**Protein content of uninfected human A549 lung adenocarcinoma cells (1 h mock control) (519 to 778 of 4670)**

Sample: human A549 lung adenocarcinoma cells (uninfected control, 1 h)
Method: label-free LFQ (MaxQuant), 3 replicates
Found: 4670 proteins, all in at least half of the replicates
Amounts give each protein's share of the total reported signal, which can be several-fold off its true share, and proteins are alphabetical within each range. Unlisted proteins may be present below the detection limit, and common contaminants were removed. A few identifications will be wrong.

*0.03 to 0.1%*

| gene | accession | description |
| --- | --- | --- |
| CTNND1 | O60716 | Catenin delta-1 |
| MYH10 | P35580 | Myosin-10 |
| TUBA4A | P68366 | Tubulin alpha-4A chain |
| U2AF2 | P26368 | Splicing factor U2AF 65 kDa subunit |

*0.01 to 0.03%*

| gene | protein id | description |
| --- | --- | --- |
| ABCE1 | P61221 | ATP-binding cassette sub-family E member 1 |
| ACAA2 | P42765 | 3-ketoacyl-CoA thiolase, mitochondrial |
| ACAT1 | P24752 | Acetyl-CoA acetyltransferase, mitochondrial |
| ACO1 | P21399 | Cytoplasmic aconitate hydratase |
| ACO2 | Q99798 | Aconitate hydratase, mitochondrial |
| ACTR1A | P61163 | Alpha-centractin |
| ACTR2 | P61160 | Actin-related protein 2 |
| ADAR | P55265 | Double-stranded RNA-specific adenosine deaminase |
| ADH5 | P11766 | Alcohol dehydrogenase class-3 |
| ADSS2 | P30520 | Adenylosuccinate synthetase isozyme 2 |
| AGPS | O00116 | Alkyldihydroxyacetonephosphate synthase, peroxisomal |
| AIMP1 | Q12904 | Aminoacyl tRNA synthase complex-interacting multifunctional protein 1 |
| AKAP12 | Q02952 | A-kinase anchor protein 12 |
| ALDH18A1 | P54886 | Delta-1-pyrroline-5-carboxylate synthase |
| ALDH1B1 | P30837 | Aldehyde dehydrogenase X, mitochondrial |
| ALDH7A1 | P49419 | Alpha-aminoadipic semialdehyde dehydrogenase |
| ANP32B | Q92688 | Acidic leucine-rich nuclear phosphoprotein 32 family member B |
| ANXA11 | P50995 | Annexin A11 |
| AP2A1 | O95782 | AP-2 complex subunit alpha-1 |
| APRT | P07741 | Adenine phosphoribosyltransferase |
| ARCN1 | P48444 | Coatomer subunit delta |
| ARF4 | P18085 | ADP-ribosylation factor 4 |
| ARHGAP1 | Q07960 | Rho GTPase-activating protein 1 |
| ARPC2 | O15144 | Actin-related protein 2/3 complex subunit 2 |
| ATL3 | Q6DD88 | Atlastin-3 |
| ATP2B1 | P20020 | Plasma membrane calcium-transporting ATPase 1 |
| ATP5F1C | P36542 | ATP synthase F(1) complex subunit gamma, mitochondrial |
| ATP6V1A | P38606 | V-type proton ATPase catalytic subunit A |
| BCAP31 | P51572 | B-cell receptor-associated protein 31 |
| BLVRA | P53004 | Biliverdin reductase A |
| BTF3 | P20290 | Transcription factor BTF3 |
| BUB3 | O43684 | Mitotic checkpoint protein BUB3 |
| CA12 | O43570 | Carbonic anhydrase 12 |
| CAPZA1 | P52907 | F-actin-capping protein subunit alpha-1 |
| CBX3 | Q13185 | Chromobox protein homolog 3 |
| CCAR2 | Q8N163 | Cell cycle and apoptosis regulator protein 2 |
| CDC42 | P60953 | Cell division control protein 42 homolog |
| CDK1 | P06493 | Cyclin-dependent kinase 1 |
| CHD4 | Q14839 | Chromodomain-helicase-DNA-binding protein 4 |
| CHORDC1 | Q9UHD1 | Cysteine and histidine-rich domain-containing protein 1 |
| CKAP4 | Q07065 | Cytoskeleton-associated protein 4 |
| CLUH | O75153 | Clustered mitochondria protein homolog |
| CNDP2 | Q96KP4 | Cytosolic non-specific dipeptidase |
| COTL1 | Q14019 | Coactosin-like protein |
| CPNE3 | O75131 | Copine-3 |
| CSDE1 | O75534 | Cold shock domain-containing protein E1 |
| CSNK2A1/CSNK2A3 | P68400 | Casein kinase II subunit alpha |
| CTSB | P07858 | Cathepsin B |
| DCTN1 | Q14203 | Dynactin subunit 1 |
| DDX42 | Q86XP3 | ATP-dependent RNA helicase DDX42 |
| DDX46 | Q7L014 | Probable ATP-dependent RNA helicase DDX46 |
| DDX6 | P26196 | Probable ATP-dependent RNA helicase DDX6 |
| DLD | P09622 | Dihydrolipoyl dehydrogenase, mitochondrial |
| DLST | P36957 | Dihydrolipoyllysine-residue succinyltransferase component of 2-oxoglutarate dehydrogenase complex, mitochondrial |
| DNM1 | Q05193 | Dynamin-1 |
| DNM1L | O00429 | Dynamin-1-like protein |
| DPP3 | Q9NY33 | Dipeptidyl peptidase 3 |
| DTYMK | P23919 | Thymidylate kinase |
| DUT | P33316 | Deoxyuridine 5'-triphosphate nucleotidohydrolase, mitochondrial |
| ECHS1 | P30084 | Enoyl-CoA hydratase, mitochondrial |
| EEF1A2 | Q05639 | Elongation factor 1-alpha 2 |
| EGFR | P00533 | Epidermal growth factor receptor |
| EIF2A | Q9BY44 | Eukaryotic translation initiation factor 2A |
| EIF2S2 | P20042 | Eukaryotic translation initiation factor 2 subunit 2 |
| EIF3D | O15371 | Eukaryotic translation initiation factor 3 subunit D |
| EIF3E | P60228 | Eukaryotic translation initiation factor 3 subunit E |
| EIF3F | O00303 | Eukaryotic translation initiation factor 3 subunit F |
| EIF3I | Q13347 | Eukaryotic translation initiation factor 3 subunit I |
| EIF3K | Q9UBQ5 | Eukaryotic translation initiation factor 3 subunit K |
| EIF3M | Q7L2H7 | Eukaryotic translation initiation factor 3 subunit M |
| EIF4H | Q15056 | Eukaryotic translation initiation factor 4H |
| EIF5B | O60841 | Eukaryotic translation initiation factor 5B |
| ELAVL1 | Q15717 | ELAV-like protein 1 |
| EPB41L1 | Q9H4G0 | Band 4.1-like protein 1 |
| ERO1A | Q96HE7 | ERO1-like protein alpha |
| ERP29 | P30040 | Endoplasmic reticulum resident protein 29 |
| ESYT1 | Q9BSJ8 | Extended synaptotagmin-1 |
| FADS2 | O95864 | Acyl-CoA 6-desaturase |
| FARSA | Q9Y285 | Phenylalanine--tRNA ligase alpha subunit |
| FDXR | P22570 | NADPH:adrenodoxin oxidoreductase, mitochondrial |
| FEN1 | P39748 | Flap endonuclease 1 |
| FH | P07954 | Fumarate hydratase, mitochondrial |
| FKBP1A | P62942 | Peptidyl-prolyl cis-trans isomerase FKBP1A |
| FXR1 | P51114 | RNA-binding protein FXR1 |
| GCLC | P48506 | Glutamate--cysteine ligase catalytic subunit |
| GCLM | P48507 | Glutamate--cysteine ligase regulatory subunit |
| GLOD4 | Q9HC38 | Glyoxalase domain-containing protein 4 |
| GLRX3 | O76003 | Glutaredoxin-3 |
| GNAI3 | P08754 | Guanine nucleotide-binding protein G(i) subunit alpha-3 |
| GOT1 | P17174 | Aspartate aminotransferase, cytoplasmic |
| GPD2 | P43304 | Glycerol-3-phosphate dehydrogenase, mitochondrial |
| GRHPR | Q9UBQ7 | Glyoxylate reductase/hydroxypyruvate reductase |
| GSTO1 | P78417 | Glutathione S-transferase omega-1 |
| GTF2I | P78347 | General transcription factor II-I |
| GTPBP4 | Q9BZE4 | GTP-binding protein 4 |
| H2AZ2/H2AZ1 | Q71UI9 | Histone H2A.V |
| HACD3 | Q9P035 | Very-long-chain (3R)-3-hydroxyacyl-CoA dehydratase 3 |
| HARS1 | P12081 | Histidine--tRNA ligase, cytoplasmic |
| HEATR1 | Q9H583 | HEAT repeat-containing protein 1 |
| HKDC1 | Q2TB90 | Hexokinase HKDC1 |
| HNRNPAB | Q99729 | Heterogeneous nuclear ribonucleoprotein A/B |
| HNRNPDL | O14979 | Heterogeneous nuclear ribonucleoprotein D-like |
| HNRNPH3 | P31942 | Heterogeneous nuclear ribonucleoprotein H3 |
| HNRNPUL2 | Q1KMD3 | Heterogeneous nuclear ribonucleoprotein U-like protein 2 |
| HP1BP3 | Q5SSJ5 | Heterochromatin protein 1-binding protein 3 |
| HPRT1 | P00492 | Hypoxanthine-guanine phosphoribosyltransferase |
| HSD17B4 | P51659 | Peroxisomal multifunctional enzyme type 2 |
| IDE | P14735 | Insulin-degrading enzyme |
| IDH2 | P48735 | Isocitrate dehydrogenase [NADP], mitochondrial |
| IDH3A | P50213 | Isocitrate dehydrogenase [NAD] subunit alpha, mitochondrial |
| INF2 | Q27J81 | Inverted formin-2 |
| IPO4 | Q8TEX9 | Importin-4 |
| ITGA3 | P26006 | Integrin alpha-3 |
| JUP | P14923 | Junction plakoglobin |
| LACTB2 | Q53H82 | Endoribonuclease LACTB2 |
| LAP3 | P28838 | Cytosol aminopeptidase |
| LMNB2 | Q03252 | Lamin-B2 |
| LONP1 | P36776 | Lon protease homolog, mitochondrial |
| MACF1 | Q9UPN3 | Microtubule-actin cross-linking factor 1, isoforms 1/2/3/4/5 |
| MAPRE1 | Q15691 | Microtubule-associated protein RP/EB family member 1 |
| ME1 | P48163 | NADP-dependent malic enzyme |
| MGST1 | P10620 | Microsomal glutathione S-transferase 1 |
| MIF | P14174 | Macrophage migration inhibitory factor |
| MISP | Q8IVT2 | Mitotic interactor and substrate of PLK1 |
| MKI67 | P46013 | Proliferation marker protein Ki-67 |
| MPRIP | Q6WCQ1 | Myosin phosphatase Rho-interacting protein |
| MRTO4 | Q9UKD2 | mRNA turnover protein 4 homolog |
| MSH2 | P43246 | DNA mismatch repair protein Msh2 |
| MSH6 | P52701 | DNA mismatch repair protein Msh6 |
| MTCH2 | Q9Y6C9 | Mitochondrial carrier homolog 2 |
| MTREX | P42285 | Exosome RNA helicase MTR4 |
| MYO18A | Q92614 | Unconventional myosin-XVIIIa |
| NAA15 | Q9BXJ9 | N-alpha-acetyltransferase 15, NatA auxiliary subunit |
| NASP | P49321 | Nuclear autoantigenic sperm protein |
| NCAPD2 | Q15021 | Condensin complex subunit 1 |
| NLN | Q9BYT8 | Neurolysin, mitochondrial |
| NMT1 | P30419 | Glycylpeptide N-tetradecanoyltransferase 1 |
| NOP2 | P46087 | 28S rRNA (cytosine(4447)-C(5))-methyltransferase |
| NOP58 | Q9Y2X3 | Nucleolar protein 58 |
| NSF | P46459 | Vesicle-fusing ATPase |
| NSUN2 | Q08J23 | RNA cytosine C(5)-methyltransferase NSUN2 |
| NUDC | Q9Y266 | Nuclear migration protein nudC |
| NUDT5 | Q9UKK9 | ADP-sugar pyrophosphatase |
| NUP93 | Q8N1F7 | Nuclear pore complex protein Nup93 |
| OGDH | Q02218 | 2-oxoglutarate dehydrogenase complex component E1 |
| PAFAH1B1 | P43034 | Platelet-activating factor acetylhydrolase IB subunit beta |
| PCYOX1 | Q9UHG3 | Prenylcysteine oxidase 1 |
| PDCD11 | Q14690 | Protein RRP5 homolog |
| PDHA1 | P08559 | Pyruvate dehydrogenase E1 component subunit alpha, somatic form, mitochondrial |
| PDHB | P11177 | Pyruvate dehydrogenase E1 component subunit beta, mitochondrial |
| PDLIM5 | Q96HC4 | PDZ and LIM domain protein 5 |
| PDXK | O00764 | Pyridoxal kinase |
| PEPD | P12955 | Xaa-Pro dipeptidase |
| PGM1 | P36871 | Phosphoglucomutase-1 |
| PHGDH | O43175 | D-3-phosphoglycerate dehydrogenase |
| PITRM1 | Q5JRX3 | Presequence protease, mitochondrial |
| PLIN3 | O60664 | Perilipin-3 |
| PON2 | Q15165 | Serum paraoxonase/arylesterase 2 |
| PPM1G | O15355 | Protein phosphatase 1G |
| PPP2CA | P67775 | Serine/threonine-protein phosphatase 2A catalytic subunit alpha isoform |
| PRMT5 | O14744 | Protein arginine N-methyltransferase 5 |
| PSIP1 | O75475 | PC4 and SFRS1-interacting protein |
| PSMA1 | P25786 | Proteasome subunit alpha type-1 |
| PSMA2 | P25787 | Proteasome subunit alpha type-2 |
| PSMA3 | P25788 | Proteasome subunit alpha type-3 |
| PSMB3 | P49720 | Proteasome subunit beta type-3 |
| PSMB5 | P28074 | Proteasome subunit beta type-5 |
| PSMD4 | P55036 | 26S proteasome non-ATPase regulatory subunit 4 |
| PSMD5 | Q16401 | 26S proteasome non-ATPase regulatory subunit 5 |
| PSMD7 | P51665 | 26S proteasome non-ATPase regulatory subunit 7 |
| PSME1 | Q06323 | Proteasome activator complex subunit 1 |
| PUF60 | Q9UHX1 | Poly(U)-binding-splicing factor PUF60 |
| RAB6A | P20340 | Ras-related protein Rab-6A |
| RAC1/RAC3/RAC2 | P63000 | Ras-related C3 botulinum toxin substrate 1 |
| RAD23B | P54727 | UV excision repair protein RAD23 homolog B |
| RANBP1 | P43487 | Ran-specific GTPase-activating protein |
| RAP1B/RAP1BL | P61224 | Ras-related protein Rap-1b |
| RBM14 | Q96PK6 | RNA-binding protein 14 |
| RCN1 | Q15293 | Reticulocalbin-1 |
| RDX | P35241 | Radixin |
| RECQL | P46063 | ATP-dependent DNA helicase Q1 |
| ROCK2 | O75116 | Rho-associated protein kinase 2 |
| RPA1 | P27694 | Replication protein A 70 kDa DNA-binding subunit |
| RPL19 | P84098 | Large ribosomal subunit protein eL19 |
| RPL28 | P46779 | Large ribosomal subunit protein eL28 |
| RPL32 | P62910 | Large ribosomal subunit protein eL32 |
| RPL35A | P18077 | Large ribosomal subunit protein eL33 |
| RPL36 | Q9Y3U8 | Large ribosomal subunit protein eL36 |
| RPS10/RPS10P5 | P46783 | Small ribosomal subunit protein eS10 |
| RPS21 | P63220 | Small ribosomal subunit protein eS21 |
| RPS27 | P42677 | Small ribosomal subunit protein eS27 |
| RPS28 | P62857 | Small ribosomal subunit protein eS28 |
| RRM1 | P23921 | Ribonucleoside-diphosphate reductase large subunit |
| RRP12 | Q5JTH9 | RRP12-like protein |
| RRP1B | Q14684 | Ribosomal RNA processing protein 1 homolog B |
| RSL1D1 | O76021 | Ribosomal L1 domain-containing protein 1 |
| SAFB | Q15424 | Scaffold attachment factor B1 |
| SAMM50 | Q9Y512 | Sorting and assembly machinery component 50 homolog |
| SDHA | P31040 | Succinate dehydrogenase [ubiquinone] flavoprotein subunit, mitochondrial |
| SEC23A | Q15436 | Protein transport protein Sec23A |
| SEPTIN2 | Q15019 | Septin-2 |
| SEPTIN7 | Q16181 | Septin-7 |
| SERPINB1 | P30740 | Leukocyte elastase inhibitor |
| SERPINB6 | P35237 | Serpin B6 |
| SF3A1 | Q15459 | Splicing factor 3A subunit 1 |
| SFXN1 | Q9H9B4 | Sideroflexin-1 |
| SLC1A5 | Q15758 | Neutral amino acid transporter B(0) |
| SLC25A11 | Q02978 | Mitochondrial 2-oxoglutarate/malate carrier protein |
| SLC25A13 | Q9UJS0 | Electrogenic aspartate/glutamate antiporter SLC25A13, mitochondrial |
| SMARCA5 | O60264 | SWI/SNF-related matrix-associated actin-dependent regulator of chromatin subfamily A member 5 |
| SMC1A | Q14683 | Structural maintenance of chromosomes protein 1A |
| SMC2 | O95347 | Structural maintenance of chromosomes protein 2 |
| SMC3 | Q9UQE7 | Structural maintenance of chromosomes protein 3 |
| SMC4 | Q9NTJ3 | Structural maintenance of chromosomes protein 4 |
| SNRNP70 | P08621 | U1 small nuclear ribonucleoprotein 70 kDa |
| SNRPB/SNRPN | P14678 | Small nuclear ribonucleoprotein-associated proteins B and B' |
| SNRPD1 | P62314 | Small nuclear ribonucleoprotein Sm D1 |
| SNRPD3 | P62318 | Small nuclear ribonucleoprotein Sm D3 |
| SPAG9 | O60271 | C-Jun-amino-terminal kinase-interacting protein 4 |
| SPR | P35270 | Sepiapterin reductase |
| SQOR | Q9Y6N5 | Sulfide:quinone oxidoreductase, mitochondrial |
| SRC | P12931 | Proto-oncogene tyrosine-protein kinase Src |
| SRP72 | O76094 | Signal recognition particle subunit SRP72 |
| SRRM2 | Q9UQ35 | Serine/arginine repetitive matrix protein 2 |
| SRSF3 | P84103 | Serine/arginine-rich splicing factor 3 |
| SSBP1 | Q04837 | Single-stranded DNA-binding protein, mitochondrial |
| STAT3 | P40763 | Signal transducer and activator of transcription 3 |
| STOML2 | Q9UJZ1 | Stomatin-like protein 2, mitochondrial |
| SUB1 | P53999 | Activated RNA polymerase II transcriptional coactivator p15 |
| TFRC | P02786 | Transferrin receptor protein 1 |
| TIMM50 | Q3ZCQ8 | Mitochondrial import inner membrane translocase subunit TIM50 |
| TMED7 | Q9Y3B3 | Transmembrane emp24 domain-containing protein 7 |
| TMED9 | Q9BVK6 | Transmembrane emp24 domain-containing protein 9 |
| TMOD3 | Q9NYL9 | Tropomodulin-3 |
| TMX1 | Q9H3N1 | Thioredoxin-related transmembrane protein 1 |
| TNS3 | Q68CZ2 | Tensin-3 |
| TOMM40 | O96008 | Mitochondrial import receptor subunit TOM40 homolog |
| TOP1 | P11387 | DNA topoisomerase 1 |
| TP53I3 | Q53FA7 | Quinone oxidoreductase PIG3 |
| TRIM25 | Q14258 | E3 ubiquitin/ISG15 ligase TRIM25 |
| TWF1 | Q12792 | Twinfilin-1 |
| TXNDC17 | Q9BRA2 | Thioredoxin domain-containing protein 17 |
| TXNDC5 | Q8NBS9 | Thioredoxin domain-containing protein 5 |
| TXNL1 | O43396 | Thioredoxin-like protein 1 |
| UBE2L3/UBE2L5 | P68036 | Ubiquitin-conjugating enzyme E2 L3 |
| UBQLN1 | Q9UMX0 | Ubiquilin-1 |
| UGGT1 | Q9NYU2 | UDP-glucose:glycoprotein glucosyltransferase 1 |
| UPF1 | Q92900 | Regulator of nonsense transcripts 1 |
| USO1 | O60763 | General vesicular transport factor p115 |
| USP14 | P54578 | Ubiquitin carboxyl-terminal hydrolase 14 |
| USP7 | Q93009 | Ubiquitin carboxyl-terminal hydrolase 7 |
| USP9X | Q93008 | Ubiquitin carboxyl-terminal hydrolase 9X |
| VARS1 | P26640 | Valine--tRNA ligase |
| WARS1 | P23381 | Tryptophan--tRNA ligase, cytoplasmic |
| XRN2 | Q9H0D6 | 5'-3' exoribonuclease 2 |
| YARS1 | P54577 | Tyrosine--tRNA ligase, cytoplasmic |